DERL1 – Derlin, Gallus gallus

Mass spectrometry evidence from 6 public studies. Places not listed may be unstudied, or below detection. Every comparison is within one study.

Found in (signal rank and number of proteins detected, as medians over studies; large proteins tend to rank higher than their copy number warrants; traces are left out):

• chondrogenic micromass culture	rank 1500 of 5900 (1 study)
• liver	rank 1500 of 5300 (1 study)
• midbrain	rank 2200 of 5800 (1 study)
• DT40 cells	rank 1900 of 4100 (1 study)
• brain	rank 2600 of 6300 (1 study)

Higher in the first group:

• day 15 vs day 1 of chondrogenic culture — chondrogenic micromass cultures from chicken embryonic limb bud chondroprogenitor cells — 1.6x (n=3)

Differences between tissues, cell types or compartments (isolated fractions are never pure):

• migrasomes (collagen) vs cell body — Gallus gallus embryo cells — 2.7x higher (n=3)
• migrasomes (trypsin) vs cell body — Gallus gallus embryo cells — 2.2x higher (n=2)